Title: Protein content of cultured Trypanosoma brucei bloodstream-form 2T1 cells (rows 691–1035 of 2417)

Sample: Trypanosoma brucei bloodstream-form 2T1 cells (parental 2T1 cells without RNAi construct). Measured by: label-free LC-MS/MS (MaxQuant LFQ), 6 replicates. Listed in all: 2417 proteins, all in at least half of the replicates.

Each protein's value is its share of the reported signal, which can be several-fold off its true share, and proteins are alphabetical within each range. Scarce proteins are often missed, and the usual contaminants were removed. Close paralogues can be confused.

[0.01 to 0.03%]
gene,protein_name
CFAP43,Cilia- and flagella-associated protein 43
HslU1,ATP-dependent protease ATPase subunit HslU1
PRMT7,Protein arginine N-methyltransferase 7
Tb09.v4.0013,"retrotransposon hot spot (RHS) protein, putative"
Tb11.v5.0365,"hypothetical protein, conserved"
Tb11.v5.0670,"retrotransposon hot spot (RHS) protein, putative"
Tb11.v5.0826,"expression site-associated gene (ESAG) protein, putative"
Tb927.1.1670,ARM-like helical domain-containing protein
Tb927.1.2570,coatomer beta subunit
Tb927.1.4900,"expression site-associated gene 11 (ESAG11) protein, putative"
Tb927.10.10320,"dynein light chain Tctex-type, putative"
Tb927.10.10610,"protein tyrosine phosphatase, putative"
Tb927.10.11310,intraflagellar transport protein 57/55
Tb927.10.11590,"nicotinate phosphoribosyltransferase, putative"
Tb927.10.11760,pumilio/PUF RNA binding protein 6
Tb927.10.11930,beta-D-hydroxybutyrate dehydrogenase
Tb927.10.12390,cAMP response protein 6
Tb927.10.12410,"hypothetical protein, conserved"
Tb927.10.12590,WD40 repeat-containing protein
Tb927.10.12940,predicted zinc finger protein
Tb927.10.13110,Outer arm dynein light chain 7
Tb927.10.13290,ethanolamine phosphotransferase (EPT)
Tb927.10.13360,"Elongation factor Tu, mitochondrial"
Tb927.10.13370,"dynein light chain Tctex-type, putative"
Tb927.10.13860,GPI-anchor transamidase subunit 8 (GPI8)
Tb927.10.1400,hypoxanthine-guanine phosphoribosyltransferase
Tb927.10.14010,tubulin cofactor C domain-containing protein RP2
Tb927.10.14240,N-myristoyltransferase
Tb927.10.1430,"hypothetical protein, conserved"
Tb927.10.14390,FACT complex subunit POB3
Tb927.10.14470,intraflagellar transport protein 140
Tb927.10.14530,19S proteasome non-atpase subunit 8
Tb927.10.14770,Associated kinase of Tb14-3-3
Tb927.10.14810,"multiprotein-bridging factor 1, putative"
Tb927.10.1490,MKT1-like protein
Tb927.10.1500,"methionyl-tRNA synthetase, putative"
Tb927.10.1550,proteasome regulatory non-ATP-ase subunit 5
Tb927.10.15720,proteasome regulatory non-ATP-ase subunit 9
Tb927.10.15850,Peroxisome biogenesis factor 12
Tb927.10.16110,component of motile flagella 1
Tb927.10.1630,atp-binding cassette sub-family e member 1
Tb927.10.2130,"Vps51/Vps67, putative"
Tb927.10.240,peroxin 14
Tb927.10.2490,glucose-6-phosphate 1-dehydrogenase
Tb927.10.2560,mitochondrial malate dehydrogenase
Tb927.10.2570,"lysosomal alpha-mannosidase precursor, putative"
Tb927.10.2730,"START domain containing protein, putative"
Tb927.10.2880,"Voltage-dependent calcium channel subunit, putative"
Tb927.10.2900,"importin beta-1 subunit, putative"
Tb927.10.3030,proteasome regulatory non-ATPase subunit 11
Tb927.10.3380,"60S acidic ribosomal protein P2, putative"
Tb927.10.3640,"nuclear transmembrane protein, putative"
Tb927.10.4040,3-keto-dihydrosphingosine reductase
Tb927.10.4260,"hypothetical protein, conserved"
Tb927.10.4310,"prohibitin 2, putative"
Tb927.10.4610,"dolicholphosphate-mannose synthase, putative"
Tb927.10.4690,"dynein light chain, putative"
Tb927.10.4980,"ubiquitin-like protein DSK2, putative"
Tb927.10.5300,"eukaryotic translation initiation factor 6 (eIF-6), putative"
Tb927.10.5670,"N-acetyltransferase subunit Nat1, putative"
Tb927.10.6640,transmembrane emp24 domain-containing protein
Tb927.10.6960,"EF-hand domain pair, putative"
Tb927.10.7060,Nucleoporin NUP96
Tb927.10.7230,Flagellar Member 1
Tb927.10.7680,"GTPase activating protein, putative"
Tb927.10.7690,Component of motile flagella 4
Tb927.10.790,"vesicle-associated membrane protein, putative"
Tb927.10.8270,eukaryotic translation initiation factor 3 subunit c
Tb927.10.840,Flagellum attachment zone protein 6
Tb927.10.8540,"chaperone protein DnaJ, putative"
Tb927.10.8930,"paraflagellar rod component, putative"
Tb927.10.8950,kinetoplast-associated protein 4 isoform 1
Tb927.10.9190,"isoleucyl-tRNA synthetase, putative"
Tb927.10.9250,"adenylyl cyclase-associated protein, putative"
Tb927.10.9440,NADH dehydrogenase
Tb927.10.9740,Regulatory particle triple-A ATPase subunit 6
Tb927.11.10030,"60S ribosomal protein L29, putative"
Tb927.11.10540,"hypothetical protein, conserved"
Tb927.11.10560,eukaryotic translation initiation factor 4 gamma 4
Tb927.11.10760,kinesin-D
Tb927.11.10780,"Voltage-dependent anion channel, putative"
Tb927.11.10820,"Casein kinase II subunit beta, putative"
Tb927.11.11220,"dynein heavy chain, putative"
Tb927.11.11290,"heat shock protein 70, putative"
Tb927.11.11460,Mitochondrial import receptor subunit ATOM69
Tb927.11.1150,radial spoke protein 3
Tb927.11.11550,"DNA topoisomerase II alpha, putative"
Tb927.11.11590,Eukaryotic translation initiation factor 3 subunit E
Tb927.11.11770,Eukaryotic translation initiation factor 4E-3
Tb927.11.12210,"Domain of unknown function (DUF4586), putative"
Tb927.11.12800,ribonucleoside-diphosphate reductase small chain
Tb927.11.13180,Present in the outer mitochondrial membrane proteome 10
Tb927.11.1370,Dithiol glutaredoxin 1
Tb927.11.13920,"kinesin-II 85 Kd subunit, putative"
Tb927.11.14120,"phenylalanyl-tRNA synthetase alpha chain, putative"
Tb927.11.14170,"hypothetical protein, conserved"
Tb927.11.1420,"hypothetical protein, conserved"
Tb927.11.14200,ubiquitin-conjugating enzyme CDC34
Tb927.11.14220,Regulator of ESAG9-1
Tb927.11.14430,proteasome regulatory non-ATP-ase subunit
Tb927.11.14900,coatomer subunit epsilon
Tb927.11.15130,"DnaJ homolog, putative"
Tb927.11.15240,"Ras-related protein RAB2B, putative"
Tb927.11.15760,GPI transamidase subunit Tta1
Tb927.11.15870,"hypothetical protein, conserved"
Tb927.11.16030,proteasome regulatory non-ATP-ase subunit 7
Tb927.11.16160,ATP binding protein-like protein
Tb927.11.16400,"kinetoplast-associated protein 3, putative"
Tb927.11.16720,mitotic cyclin 6
Tb927.11.16830,"Rab-like 5, small G protein"
Tb927.11.18800,"expression site-associated gene 3 (ESAG3) protein, putative"
Tb927.11.2130,proteasome regulatory non-ATP-ase subunit 3
Tb927.11.2250,"conserved protein, unknown function"
Tb927.11.2260,Eukaryotic translation initiation factor 4E-1
Tb927.11.260,Putative intraflagellar transport protein F6
Tb927.11.2670,Nucleoporin NUP59
Tb927.11.2690,"Succinyl-CoA:3-ketoacid coenzyme A transferase, mitochondrial"
Tb927.11.2750,Present in the outer mitochondrial membrane proteome 12
Tb927.11.3260,"mitochondrial DNA polymerase I protein D, putative"
Tb927.11.3380,"Ran-binding protein 1, putative"
Tb927.11.3490,"hypothetical protein, conserved"
Tb927.11.3500,"Dpy-30 motif containing protein, putative"
Tb927.11.3770,"Dpy-30 motif containing protein, putative"
Tb927.11.4200,"mannose-specific lectin, putative"
Tb927.11.4280,Cytoskeleton-associated protein 156 kDa
Tb927.11.4480,Flagellar radial spoke protein 4/6
Tb927.11.4860,"Ring finger domain containing protein, putative"
Tb927.11.4880,"Calmodulin-binding, putative"
Tb927.11.4900,WD40/YVTN repeat-like-containing protein
Tb927.11.4920,"hypothetical protein, conserved"
Tb927.11.510,"RNA-binding protein, UBP2"
Tb927.11.5150,"hypothetical protein, conserved"
Tb927.11.5180,"hypothetical protein, conserved"
Tb927.11.5300,"Kinesin-13 3, putative"
Tb927.11.5400,signal recognition particle 54 kDa
Tb927.11.6160,"eukaryotic release factor 3, putative"
Tb927.11.6230,"protein transport protein SEC61 subunit alpha, putative"
Tb927.11.6330,6-phosphogluconolactonase
Tb927.11.6370,"leucine-rich repeat protein (LRRP), putative"
Tb927.11.6390,"START domain containing protein, putative"
Tb927.11.6410,regulator of nonsense transcripts 2
Tb927.11.6460,"EF-hand domain pair, putative"
Tb927.11.6610,"hypothetical protein, conserved"
Tb927.11.7520,"hypothetical protein, conserved"
Tb927.11.7780,Mitochondrial import receptor subunit ATOM46
Tb927.11.7900,mitochondrial RNA binding protein 16
Tb927.11.800,"prefoldin subunit, putative"
Tb927.11.8060,"SNARE associated Golgi protein, putative"
Tb927.11.8230,"hypothetical protein, conserved"
Tb927.11.8260,carbonic anhydrase-like protein
Tb927.11.8950,leucine rich repeat
Tb927.11.9130,Replication factor A protein 1
Tb927.11.9220,proteasome regulatory non-ATP-ase subunit 2
Tb927.11.9440,Component of motile flagella 63
Tb927.11.9470,"ADP-ribosylation factor GTPase activating protein, putative"
Tb927.11.9610,eukaryotic translation initiation factor 3 subunit i
Tb927.11.980,Nucleoporin NUP158
Tb927.11.9890,"signal recognition particle receptor alpha subunit, putative"
Tb927.11.9980,"2-oxoglutarate dehydrogenase E1 component, putative"
Tb927.2.1180,"retrotransposon hot spot protein 3 (RHS3), putative"
Tb927.2.2670,histone H4 variant
Tb927.2.3270,65 kDa invariant surface glycoprotein
Tb927.2.3580,"transcription elongation factor s-II, putative"
Tb927.2.3780,"translation initiation factor IF-2, putative"
Tb927.2.3800,RNA-editing substrate binding complex protein RESC2
Tb927.2.3880,heterogeneous nuclear ribonucleoproteins F/H homologue
Tb927.2.4090,"signal recognition particle receptor beta subunit, putative"
Tb927.2.4330,"paraflagellar rod protein 5, putative"
Tb927.2.4520,"hypothetical protein, conserved"
Tb927.2.5150,"TPR-repeat protein, putative"
Tb927.2.5760,Flagellar Member 8
Tb927.2.5800,"sedoheptulose-1,7-bisphosphatase"
Tb927.2.5810,"Holliday-junction resolvase-like of SPT6/SH2 domain containing protein, putative"
Tb927.2.6050,beta prime COP protein
Tb927.3.1030,RNA-binding protein
Tb927.3.1060,cAMP Response Protein 4
Tb927.3.1110,Putative intraflagellar transport protein A1
Tb927.3.1590,mitochondrial RNA binding complex 1 subunit
Tb927.3.1900,"conserved protein, unknown function"
Tb927.3.1920,General negative regulator of transcription subunit 5
Tb927.3.2890,"radial spoke protein RSP10, putative"
Tb927.3.2950,ribonuclease inhibitor- like protein
Tb927.3.3170,SUMO-interacting motif-containing protein
Tb927.3.3220,"RNA polymerase-associated protein CTR9, putative"
Tb927.3.3330,"heat shock protein 20, putative"
Tb927.3.3900,"carnitine O-palmitoyltransferase II, putative"
Tb927.3.4000,"clathrin coat assembly protein ap19, putative"
Tb927.3.4040,"Ankyrin repeats (3 copies), putative"
Tb927.3.4630,"UDP-glucose:glycoprotein glucosyltransferase, putative"
Tb927.3.4820,"acyltransferase, putative"
Tb927.3.4840,"ubiquitin carboxyl-terminal hydrolase, putative"
Tb927.3.4880,"nucleosome assembly protein (NAP), putative"
Tb927.3.5020,Flagellar Member 6
Tb927.3.5500,"DNA-directed RNA polymerase II subunit 3, putative"
Tb927.3.5530,Tb-292 membrane associated protein
Tb927.3.5540,"dynein intermediate chain WDRD34, putative"
Tb927.3.5620,Facilitates chromatin transcription complex subunit spt16
Tb927.4.1020,"serine-palmitoyl-CoA transferase, putative"
Tb927.4.1330,"DNA topoisomerase IB, large subunit"
Tb927.4.1680,"ZFP family member, putative"
Tb927.4.1870,"Serine/threonine-protein phosphatase 2A catalytic subunit, putative"
Tb927.4.1930,eukaryotic translation initiation factor 3 subunit g
Tb927.4.2110,"protein phosphatase 2C, putative"
Tb927.4.3320,"uracil phosphoribosyltransferase, putative"
Tb927.4.3790,"ubiquitin carboxyl-terminal hydrolase, putative"
Tb927.4.3890,"ATP-dependent RNA helicase, putative"
Tb927.4.4440,adenylyl cyclase
Tb927.4.450,"coatomer alpha subunit, putative"
Tb927.4.470,"snoRNP protein GAR1, putative"
Tb927.4.4910,"3,2-trans-enoyl-CoA isomerase, mitochondrial precursor, putative"
Tb927.4.750,"50S ribosomal protein L7Ae, putative"
Tb927.5.1100,peroxisome targeting signal 1 receptor
Tb927.5.1260,"Sulfate transporter N-terminal domain with GLY motif/Sulfate transporter family, putative"
Tb927.5.1360,nucleoside 2-deoxyribosyltransferase
Tb927.5.1410,64 kDa invariant surface glycoprotein
Tb927.5.1660,"pyruvate dehydrogenase phosphatase, putative"
Tb927.5.1710,"ATP synthase F1 subunit p18, mitochondrial"
Tb927.5.2320,"Mak10 subunit, NatC N(alpha)-terminal acetyltransferase, putative"
Tb927.5.2410,kinesin E
Tb927.5.2780,mitochondrial DNA polymerase beta
Tb927.5.2850,"radial spoke protein RSP2, putative"
Tb927.5.2960,"phosphoribosylpyrophosphate synthetase, putative"
Tb927.5.310,"invariant surface glycoprotein, putative"
Tb927.5.3120,"eukaryotic translation initiation factor 2 beta subunit, putative"
Tb927.5.3170,"ribose-phosphate pyrophosphokinase, putative"
Tb927.5.3350,"iron superoxide dismutase A, mitochondrial"
Tb927.5.3730,"hypothetical protein, conserved"
Tb927.5.3820,"aspartate carbamoyltransferase, putative"
Tb927.5.4420,"nucleolar RNA helicase II, putative"
Tb927.5.4460,Major vault protein
Tb927.5.4480,"paraflagellar rod component par4, putative"
Tb927.5.520,"stomatin-like protein, putative"
Tb927.5.760,"Cell cycle sequence binding phosphoprotein, putative"
Tb927.5.960,atpase family aaa domain-containing protein 1
Tb927.6.1080,"hydroxyacylglutathione hydrolase, putative"
Tb927.6.1260,"proteasome beta-1 subunit, putative"
Tb927.6.1470,"hypothetical protein, conserved"
Tb927.6.1650,"single strand-specific nuclease, putative"
Tb927.6.1660,"hypothetical protein, conserved"
Tb927.6.1770,"kinesin, putative"
Tb927.6.1880,"aspartyl-tRNA synthetase, putative"
Tb927.6.1980,"LMBR1-like membrane protein, putative"
Tb927.6.2060,histidyl-tRNA synthetase
Tb927.6.2200,"DJ-1 family protein, putative"
Tb927.6.2340,"prefoldin subunit, putative"
Tb927.6.2360,"adenosine kinase, putative"
Tb927.6.2690,"ubiquitin carboxyl-terminal hydrolase, putative"
Tb927.6.2860,"WD domain, G-beta repeat, putative"
Tb927.6.3050,"Aldehyde dehydrogenase 3, putative"
Tb927.6.3130,"queuine tRNA-ribosyltransferase, putative"
Tb927.6.3500,"endosomal trafficking protein RME-8, putative"
Tb927.6.4090,"chaperonin HSP60, mitochondrial precursor, putative"
Tb927.6.4520,"Tumour suppressor, Mitostatin, putative"
Tb927.6.4650,"UV excision repair RAD23 protein, putative"
Tb927.6.5010,"hypothetical protein, conserved"
Tb927.6.5050,"V-type ATPase, C subunit, putative"
Tb927.6.600,CCR4-associated factor 1
Tb927.7.1670,Eukaryotic translation initiation factor 4E type 6
Tb927.7.1920,"paraflagellar rod component, putative"
Tb927.7.2330,"Protein of unknown function (DUF1663), putative"
Tb927.7.2390,Tripartite attachment complex protein 102
Tb927.7.2400,"tyrosyl-tRNA synthetase, putative"
Tb927.7.2500,proteasome regulatory ATPase subunit 1
Tb927.7.2510,"endoplasmatic reticulum retrieval protein, putative"
Tb927.7.2550,proteasome regulatory ATPase subunit 5
Tb927.7.2570,RNA-editing substrate binding complex protein RESC1
Tb927.7.3040,F-box and WD40 domain containing protein
Tb927.7.3120,small nuclear ribonucleoprotein SmD1
Tb927.7.3180,"adaptor complex AP-1 medium subunit, putative"
Tb927.7.3410,centrin-4
Tb927.7.3620,tyrosyl-tRNA synthetase
Tb927.7.3630,"TPR-repeat-containing chaperone protein DNAJ, putative"
Tb927.7.4460,"von Willebrand factor type A domain containing protein, putative"
Tb927.7.4790,proteasome beta 6 subunit
Tb927.7.4910,"hypothetical protein, conserved"
Tb927.7.5040,"kinesin, putative"
Tb927.7.5090,"condensin complex subunit 2, putative"
Tb927.7.5160,deoxyuridine triphosphatase
Tb927.7.5210,"Putative Phosphatase/Protein of unknown function DUF89, putative"
Tb927.7.5340,cAMP response protein 3
Tb927.7.5840,"hypothetical protein, conserved"
Tb927.7.6260,ER membrane protein complex subunit 2
Tb927.7.6610,"hypothetical protein, conserved"
Tb927.7.7070,"MYND finger, putative"
Tb927.7.940,"protein kinase C substrate protein, heavy chain, putative"
Tb927.8.1200,vacuolar-type Ca2+-ATPase 2
Tb927.8.1440,"maoC-like dehydratase, putative"
Tb927.8.1570,"Uncharacterised protein family (UPF0172), putative"
Tb927.8.1790,"hypothetical protein, conserved"
Tb927.8.1960,CCR4-NOT transcription complex subunit 11
Tb927.8.2460,"hypothetical protein, conserved"
Tb927.8.2820,"hypothetical protein, conserved"
Tb927.8.3060,"metallo-peptidase, Clan MF, Family M17"
Tb927.8.3690,isocitrate dehydrogenase
Tb927.8.3770,"Mitogen-activated protein kinase 10, putative"
Tb927.8.4400,"Outer dynein arm docking complex protein 1, putative"
Tb927.8.4500,Eukaryotic translation initiation factor 4 gamma 5
Tb927.8.4580,Basal body protein
Tb927.8.5250,"delta-coat protein, putative"
Tb927.8.5330,"tyrosyl/methionyl-tRNA synthetase, putative"
Tb927.8.5380,"ubiquitin fold modifier protein, putative"
Tb927.8.5600,"transaldolase, putative"
Tb927.8.570,proteasome regulatory non-ATP-ase subunit 10
Tb927.8.5830,"SMP-30/Gluconolaconase/LRE-like region, putative"
Tb927.8.6440,"RNA-binding protein, putative"
Tb927.8.650,"cation-transporting ATPase, putative"
Tb927.8.7020,Peptidase 1
Tb927.8.7100,acetyl-CoA carboxylase
Tb927.8.7270,"Endoplasmic Reticulum-Golgi Intermediate Compartment (ERGIC)/Endoplasmic reticulum vesicle transporter, putative"
Tb927.8.730,"nucleolar RNA-binding protein, putative"
Tb927.8.7970,hypothetical protein
Tb927.8.8120,"hypothetical protein, conserved"
Tb927.8.8150,"C2 domain containing protein, putative"
Tb927.8.990,RNA-binding protein 33 (RNA-binding motif protein 33)
Tb927.9.10010,"chaperone protein DnaJ, putative"
Tb927.9.10100,SET domain protein 28
Tb927.9.10400,"hypothetical protein, conserved"
Tb927.9.10570,predicted zinc finger protein
Tb927.9.11030,cAMP-dependent protein kinase catalytic subunit 2
Tb927.9.11110,U5 snRNA-associated splicing factor
Tb927.9.11230,"calmodulin-like protein, putative"
Tb927.9.11330,"proteasome beta 2 subunit, putative"
Tb927.9.11480,Enriched in surface-labeled proteome protein 9
Tb927.9.12320,"cystathione gamma lyase, putative"
Tb927.9.13070,Heat shock factor binding 1 domain-containing protein
Tb927.9.14430,Casein kinase II
Tb927.9.15090,"cytosolic coat protein, putative"
Tb927.9.15460,"calcium motive p-type ATPase, putative"
Tb927.9.1750,"Fibronectin type III domain containing protein, putative"
Tb927.9.2010,"kynureninase, putative"
Tb927.9.2590,"hypothetical protein, conserved"
Tb927.9.3750,"hypothetical protein, conserved"
Tb927.9.3820,"syntaxin, putative"
Tb927.9.4190,fatty acyl CoA syntetase 1
Tb927.9.4500,"heat shock protein, putative"
Tb927.9.4520,Mitochondrial-processing peptidase subunit beta
Tb927.9.5100,cAMP-specific phosphodiesterase
Tb927.9.6880,"cAMP-specific phosphodiesterase, putative"
Tb927.9.6920,Cytoskeleton-associated protein 41 kDa
Tb927.9.7550,"adenylosuccinate lyase, putative"
Tb927.9.8160,"chaperone protein DnaJ, putative"
Tb927.9.9450,"zinc finger protein family member, putative"
Tb927.9.9660,Mitochondrial import receptor subunit ATOM40
Tb927.9.9670,"proteasome alpha 1 subunit, putative"
Tb927.9.9820,"glyceraldehyde-3-phosphate dehydrogenase, putative"